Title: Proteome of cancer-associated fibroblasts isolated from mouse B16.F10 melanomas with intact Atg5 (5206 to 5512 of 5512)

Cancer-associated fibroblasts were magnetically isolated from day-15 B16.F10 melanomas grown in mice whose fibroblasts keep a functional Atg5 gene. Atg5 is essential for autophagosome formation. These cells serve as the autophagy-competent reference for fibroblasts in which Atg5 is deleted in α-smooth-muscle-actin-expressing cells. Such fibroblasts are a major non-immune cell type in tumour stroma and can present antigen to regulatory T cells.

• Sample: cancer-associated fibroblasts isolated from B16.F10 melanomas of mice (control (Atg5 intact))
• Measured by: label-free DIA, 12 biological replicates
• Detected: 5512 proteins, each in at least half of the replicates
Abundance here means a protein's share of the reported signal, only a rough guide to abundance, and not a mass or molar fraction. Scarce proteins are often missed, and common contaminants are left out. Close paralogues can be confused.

5206. Pten [5.5 ppm]
5207. Polr2d [5.5 ppm, detected in 9 of 12]
5208. Rpap1 [5.5 ppm]
5209. Tsen54 [5.5 ppm, detected in 9 of 12]
5210. Fnbp1l [5.5 ppm]
5211. Fam104a [5.4 ppm]
5212. Tmcc2 [5.4 ppm]
5213. Ncapd3 [5.4 ppm]
5214. Mug1/Mug2 [5.4 ppm]
5215. Efcab7 [5.4 ppm]
5216. Virma [5.4 ppm]
5217. Them4 [5.4 ppm, detected in 6 of 12]
5218. Tstd3 [5.4 ppm, detected in 6 of 12]
5219. Stat5a [5.4 ppm]
5220. Ces2a/Ces2c [5.4 ppm, detected in 6 of 12]
5221. Ciao2b [5.4 ppm]
5222. Ifit1 [5.4 ppm]
5223. Ppfibp2 [5.4 ppm]
5224. Bicd2 [5.4 ppm, detected in 11 of 12]
5225. ENSEMBL:ENSBTAP00000013050 [5.3 ppm]
5226. Znf687 [5.3 ppm]
5227. Nkapd1 [5.3 ppm, detected in 11 of 12]
5228. Mrtfa [5.3 ppm, detected in 11 of 12]
5229. Senp7 [5.3 ppm]
5230. Elapor2 [5.3 ppm]
5231. Tgoln1/Tgoln2 [5.2 ppm]
5232. Tnrc6b [5.2 ppm, detected in 9 of 12]
5233. B3glct [5.2 ppm, detected in 11 of 12]
5234. Wdfy2 [5.2 ppm, detected in 11 of 12]
5235. Srebf2 [5.2 ppm, detected in 10 of 12]
5236. Plekha1 [5.2 ppm]
5237. Tfe3 [5.2 ppm, detected in 10 of 12]
5238. Rspry1 [5.2 ppm]
5239. Mblac2 [5.2 ppm, detected in 10 of 12]
5240. Mtmr12 [5.2 ppm]
5241. Cdan1 [5.2 ppm, detected in 10 of 12]
5242. Slc35a1 [5.2 ppm, detected in 8 of 12]
5243. Gnl3l [5.2 ppm]
5244. Xxylt1 [5.2 ppm]
5245. Nexn [5.1 ppm, detected in 9 of 12]
5246. Dalrd3 [5.1 ppm]
5247. Gm14151 [5.1 ppm, detected in 6 of 12]
5248. Lztr1 [5.1 ppm]
5249. Atpsckmt [5.1 ppm]
5250. Itgb5 [5.1 ppm]
5251. Epn1/Epn3 [5.1 ppm]
5252. Fbxw11/Btrc [5.1 ppm, detected in 8 of 12]
5253. Apba3 [5.1 ppm, detected in 11 of 12]
5254. Dgcr8 [5.1 ppm, detected in 10 of 12]
5255. Ppp2r2d [5 ppm]
5256. Mul1 [5 ppm, detected in 6 of 12]
5257. Pign [5 ppm]
5258. Ifi30 [5 ppm]
5259. Sipa1l3 [5 ppm, detected in 9 of 12]
5260. Zmym3 [5 ppm]
5261. Vangl1 [5 ppm]
5262. Ep400 [5 ppm]
5263. Dhx34 [5 ppm]
5264. Ctif [5 ppm, detected in 11 of 12]
5265. Rmc1 [5 ppm, detected in 11 of 12]
5266. Mtfp1 [5 ppm, detected in 10 of 12]
5267. Stim2 [4.9 ppm]
5268. Cenpq [4.9 ppm, detected in 11 of 12]
5269. Thoc7 [4.9 ppm]
5270. B4galt1 [4.9 ppm, detected in 11 of 12]
5271. Pbx2/Pbx3 [4.9 ppm, detected in 10 of 12]
5272. Ctu2 [4.9 ppm]
5273. Mrps17 [4.9 ppm]
5274. Nus1 [4.9 ppm, detected in 11 of 12]
5275. Timm22 [4.9 ppm, detected in 6 of 12]
5276. Eif1 [4.9 ppm, detected in 8 of 12]
5277. Nudt7 [4.9 ppm, detected in 11 of 12]
5278. Kansl3 [4.9 ppm]
5279. Pptc7 [4.9 ppm, detected in 11 of 12]
5280. Tmem131 [4.9 ppm, detected in 11 of 12]
5281. Pxn [4.8 ppm]
5282. Slc25a15 [4.8 ppm, detected in 11 of 12]
5283. Ak4 [4.8 ppm]
5284. Cwf19l2 [4.8 ppm]
5285. Wdr62 [4.8 ppm]
5286. Ifih1 [4.8 ppm, detected in 11 of 12]
5287. Mocs1 [4.8 ppm, detected in 11 of 12]
5288. Kif7 [4.8 ppm]
5289. Dapk3 [4.8 ppm, detected in 10 of 12]
5290. Clmn [4.7 ppm]
5291. Tut1 [4.7 ppm, detected in 8 of 12]
5292. Lpin1 [4.6 ppm]
5293. 2700097O09Rik [4.6 ppm]
5294. Casp7 [4.6 ppm, detected in 10 of 12]
5295. Bak1 [4.6 ppm]
5296. Mthfsd [4.6 ppm, detected in 11 of 12]
5297. H2ac21/H2ax [4.6 ppm, detected in 9 of 12]
5298. Gtf2h3 [4.5 ppm, detected in 11 of 12]
5299. Usp30 [4.5 ppm]
5300. Mtcl3 [4.5 ppm]
5301. Tbc1d13 [4.5 ppm]
5302. Mideas [4.5 ppm, detected in 11 of 12]
5303. Sdhd [4.5 ppm, detected in 9 of 12]
5304. Scarf2 [4.5 ppm]
5305. Ift25 [4.5 ppm, detected in 11 of 12]
5306. Ahdc1 [4.5 ppm]
5307. S100a4 [4.4 ppm, detected in 11 of 12]
5308. Itfg2 [4.4 ppm]
5309. Med17 [4.4 ppm]
5310. Cisd3 [4.3 ppm, detected in 9 of 12]
5311. Tfap2b/Tfap2e/Tfap2a [4.3 ppm]
5312. Protein C3orf33 homolog (Q8BN57) [4.3 ppm, detected in 10 of 12]
5313. Rchy1 [4.3 ppm, detected in 10 of 12]
5314. Naf1 [4.3 ppm]
5315. Alg6 [4.3 ppm, detected in 9 of 12]
5316. Mettl21A [4.3 ppm, detected in 6 of 12]
5317. Rilpl1 [4.3 ppm, detected in 11 of 12]
5318. Rbl2 [4.2 ppm, detected in 7 of 12]
5319. Mterf2 [4.2 ppm]
5320. Tspan13 [4.2 ppm]
5321. Wdr20 [4.2 ppm]
5322. Commd4 [4.2 ppm, detected in 8 of 12]
5323. Mettl2 [4.2 ppm, detected in 11 of 12]
5324. Rgl2 [4.1 ppm]
5325. Slc25a46 [4.1 ppm, detected in 8 of 12]
5326. Dab2ip [4.1 ppm, detected in 8 of 12]
5327. Aph1a [4.1 ppm]
5328. Tmem201 [4.1 ppm, detected in 9 of 12]
5329. Ceacam1 [4.1 ppm, detected in 11 of 12]
5330. Ankib1 [4 ppm]
5331. Fzd7 [4 ppm]
5332. Dnaaf5 [4 ppm, detected in 10 of 12]
5333. Enpep [4 ppm, detected in 11 of 12]
5334. Rell1 [4 ppm, detected in 8 of 12]
5335. Tlr3 [4 ppm, detected in 11 of 12]
5336. Trnau1ap [4 ppm]
5337. Ddx19b [4 ppm, detected in 11 of 12]
5338. Neo1 [4 ppm, detected in 9 of 12]
5339. Slc9a1 [4 ppm, detected in 9 of 12]
5340. Gtpbp8 [4 ppm, detected in 6 of 12]
5341. Dpcd [4 ppm, detected in 11 of 12]
5342. Hspg2 [4 ppm, detected in 10 of 12]
5343. Ect2 [3.9 ppm, detected in 8 of 12]
5344. Plekha3 [3.9 ppm]
5345. Gtf2h2 [3.9 ppm]
5346. Fadd [3.9 ppm, detected in 6 of 12]
5347. Slc41a3 [3.9 ppm, detected in 7 of 12]
5348. Trappc1 [3.9 ppm]
5349. Ap5z1 [3.9 ppm, detected in 9 of 12]
5350. Ddx59 [3.8 ppm, detected in 7 of 12]
5351. Ehbp1 [3.8 ppm]
5352. Ap4e1 [3.8 ppm]
5353. Wdr47 [3.8 ppm]
5354. Paxip1 [3.8 ppm, detected in 10 of 12]
5355. Ptpn21 [3.7 ppm, detected in 11 of 12]
5356. Prkag2 [3.7 ppm]
5357. Eif1b [3.7 ppm, detected in 6 of 12]
5358. Pbx1 [3.7 ppm]
5359. Smg5 [3.7 ppm, detected in 11 of 12]
5360. Cnp [3.7 ppm]
5361. Arhgap23 [3.6 ppm, detected in 10 of 12]
5362. Stx17 [3.6 ppm, detected in 10 of 12]
5363. Camlg [3.6 ppm, detected in 10 of 12]
5364. Plaur [3.6 ppm]
5365. Unk [3.6 ppm]
5366. Gpr143 [3.5 ppm, detected in 8 of 12]
5367. Hhatl [3.5 ppm, detected in 11 of 12]
5368. Alx1 [3.5 ppm]
5369. Rint1 [3.5 ppm]
5370. Ttc33 [3.5 ppm, detected in 10 of 12]
5371. Dcaf6 [3.5 ppm, detected in 9 of 12]
5372. Timeless [3.5 ppm, detected in 9 of 12]
5373. Trim35 [3.5 ppm]
5374. Vps8 [3.5 ppm, detected in 9 of 12]
5375. Wdr83 [3.4 ppm, detected in 11 of 12]
5376. Gpam [3.4 ppm, detected in 7 of 12]
5377. Mtx3 [3.4 ppm, detected in 11 of 12]
5378. Usp34 [3.4 ppm, detected in 8 of 12]
5379. Cmc1 [3.3 ppm]
5380. Coq3 [3.3 ppm]
5381. Zdhhc15 [3.3 ppm, detected in 9 of 12]
5382. Dhx58 [3.3 ppm, detected in 7 of 12]
5383. Card19 [3.3 ppm, detected in 9 of 12]
5384. Rubcn [3.2 ppm]
5385. Ndufb3 [3.2 ppm, detected in 6 of 12]
5386. Zfp871 [3.2 ppm]
5387. Zc3h7a [3.2 ppm]
5388. Ptprc [3.2 ppm, detected in 10 of 12]
5389. Stk16 [3.2 ppm, detected in 11 of 12]
5390. Dvl1 [3.1 ppm]
5391. Mrpl49 [3.1 ppm, detected in 6 of 12]
5392. Peds1 [3.1 ppm]
5393. Rxrg/Rxra/Rxrb [3.1 ppm, detected in 11 of 12]
5394. Adck5 [3.1 ppm, detected in 9 of 12]
5395. Aldh3b1 [3.1 ppm, detected in 7 of 12]
5396. Plekha7 [3.1 ppm, detected in 10 of 12]
5397. Taok2 [3.1 ppm]
5398. Gba2 [3.1 ppm]
5399. Znf609 [3.1 ppm]
5400. Tyw1 [3.1 ppm]
5401. Kdm4c [3.1 ppm, detected in 10 of 12]
5402. Prorp [3.1 ppm, detected in 10 of 12]
5403. Tbck [3 ppm, detected in 8 of 12]
5404. Zfyve27 [3 ppm]
5405. Atp6ap2 [3 ppm, detected in 10 of 12]
5406. Tacc2 [2.9 ppm, detected in 7 of 12]
5407. H1-6 [2.9 ppm, detected in 9 of 12]
5408. Kmt2a [2.9 ppm]
5409. Tmem59 [2.9 ppm, detected in 11 of 12]
5410. Setd2 [2.9 ppm, detected in 9 of 12]
5411. Brap [2.9 ppm, detected in 10 of 12]
5412. Robo1 [2.8 ppm, detected in 11 of 12]
5413. Map7d2 [2.8 ppm, detected in 6 of 12]
5414. Dusp11 [2.8 ppm, detected in 10 of 12]
5415. Micall1 [2.8 ppm, detected in 8 of 12]
5416. Fto [2.8 ppm, detected in 11 of 12]
5417. Mboat2 [2.8 ppm]
5418. Cebpb [2.8 ppm, detected in 9 of 12]
5419. Tor1a [2.8 ppm, detected in 8 of 12]
5420. Prkaa2 [2.8 ppm, detected in 8 of 12]
5421. Acp2 [2.7 ppm, detected in 9 of 12]
5422. Bcl2l1 [2.7 ppm, detected in 8 of 12]
5423. Zmat3 [2.6 ppm, detected in 10 of 12]
5424. Dnttip1 [2.6 ppm, detected in 7 of 12]
5425. Qrich1 [2.6 ppm, detected in 10 of 12]
5426. Atp1a2 [2.6 ppm, detected in 11 of 12]
5427. Dab2 [2.6 ppm, detected in 9 of 12]
5428. St3gal4 [2.6 ppm, detected in 8 of 12]
5429. Golph3 [2.6 ppm, detected in 10 of 12]
5430. Ccnd2 [2.6 ppm, detected in 6 of 12]
5431. Ints5 [2.6 ppm, detected in 8 of 12]
5432. Cactin [2.6 ppm]
5433. Gli3 [2.5 ppm]
5434. Wnk4 [2.5 ppm, detected in 9 of 12]
5435. Myo19 [2.5 ppm, detected in 9 of 12]
5436. Mgrn1 [2.5 ppm, detected in 11 of 12]
5437. Znf740 [2.5 ppm, detected in 10 of 12]
5438. Maf1 [2.5 ppm, detected in 6 of 12]
5439. Mfsd5 [2.4 ppm, detected in 6 of 12]
5440. Ebpl [2.4 ppm, detected in 8 of 12]
5441. Pcf11 [2.4 ppm, detected in 9 of 12]
5442. Taf1 [2.3 ppm, detected in 10 of 12]
5443. Ttc12 [2.3 ppm]
5444. Mlph [2.3 ppm, detected in 6 of 12]
5445. Stk25 [2.3 ppm, detected in 8 of 12]
5446. Clk3 [2.3 ppm, detected in 9 of 12]
5447. Plpp6 [2.3 ppm, detected in 8 of 12]
5448. Ptprs [2.3 ppm, detected in 8 of 12]
5449. Gzf1 [2.2 ppm, detected in 10 of 12]
5450. Amotl1 [2.2 ppm, detected in 9 of 12]
5451. Plscr4 [2.2 ppm, detected in 7 of 12]
5452. Prmt9 [2.2 ppm]
5453. Plekhg3 [2.2 ppm, detected in 6 of 12]
5454. Parp2 [2.1 ppm, detected in 7 of 12]
5455. Dpy19l3 [2.1 ppm]
5456. Phldb3 [2.1 ppm, detected in 7 of 12]
5457. Ppp3cb [2.1 ppm, detected in 7 of 12]
5458. Gpatch11 [2.1 ppm, detected in 7 of 12]
5459. Trim41 [2.1 ppm, detected in 10 of 12]
5460. Ankrd13a [2.1 ppm, detected in 6 of 12]
5461. Rmdn3 [2.1 ppm, detected in 7 of 12]
5462. Git2 [2.1 ppm, detected in 7 of 12]
5463. Cdc42ep4 [2 ppm, detected in 7 of 12]
5464. Nek1 [2 ppm, detected in 10 of 12]
5465. Tmcc3 [2 ppm, detected in 7 of 12]
5466. Tmem181a [2 ppm]
5467. Pja2 [1.9 ppm, detected in 6 of 12]
5468. Slc35e1 [1.9 ppm, detected in 10 of 12]
5469. Taf5 [1.9 ppm, detected in 8 of 12]
5470. Hbb-b2/Hbb-b1 [1.9 ppm, detected in 6 of 12]
5471. Wipf3 [1.9 ppm, detected in 6 of 12]
5472. Golm1 [1.8 ppm, detected in 10 of 12]
5473. Yju2 [1.8 ppm, detected in 7 of 12]
5474. Mthfs [1.7 ppm, detected in 10 of 12]
5475. Rps6kb1 [1.7 ppm, detected in 8 of 12]
5476. Taf5l [1.7 ppm, detected in 9 of 12]
5477. Pcolce [1.7 ppm, detected in 10 of 12]
5478. Ctbs [1.7 ppm, detected in 9 of 12]
5479. Clptm1l [1.7 ppm, detected in 6 of 12]
5480. Cd109 [1.7 ppm, detected in 8 of 12]
5481. Mex3c [1.6 ppm, detected in 6 of 12]
5482. Spry1 [1.6 ppm, detected in 6 of 12]
5483. Zfyve26 [1.5 ppm]
5484. Arid4b [1.5 ppm, detected in 8 of 12]
5485. Akap11 [1.5 ppm, detected in 11 of 12]
5486. Gbp7 [1.4 ppm, detected in 9 of 12]
5487. Atg4a [1.4 ppm, detected in 7 of 12]
5488. Prickle2 [1.4 ppm, detected in 7 of 12]
5489. Tbc1d2b [1.3 ppm, detected in 9 of 12]
5490. Coil [1.3 ppm, detected in 6 of 12]
5491. Rasa2 [1.3 ppm, detected in 7 of 12]
5492. Evl [1.3 ppm, detected in 7 of 12]
5493. Armc6 [1.2 ppm, detected in 6 of 12]
5494. Tgs1 [1.2 ppm, detected in 9 of 12]
5495. Crebbp [1.2 ppm, detected in 7 of 12]
5496. Scfd2 [1.2 ppm, detected in 6 of 12]
5497. Fars2 [1.1 ppm, detected in 6 of 12]
5498. Mtmr1 [1.1 ppm, detected in 6 of 12]
5499. Afmid [1.1 ppm, detected in 11 of 12]
5500. Ttf1 [1.1 ppm, detected in 9 of 12]
5501. Jade1 [1.1 ppm, detected in 9 of 12]
5502. Zfp37 [1 ppm]
5503. Rapgef1 [0.97 ppm, detected in 7 of 12]
5504. Gtpbp6 [0.89 ppm, detected in 10 of 12]
5505. Zfp2 [0.82 ppm, detected in 8 of 12]
5506. Dync2li1 [0.82 ppm, detected in 8 of 12]
5507. Cdk18 [0.81 ppm, detected in 6 of 12]
5508. Zfp62 [0.76 ppm, detected in 8 of 12]
5509. Pdcd2l [0.74 ppm, detected in 6 of 12]
5510. Lrrc14 [0.69 ppm, detected in 9 of 12]
5511. Arhgap6 [0.45 ppm, detected in 8 of 12]
5512. Etfrf1 [0.44 ppm, detected in 6 of 12]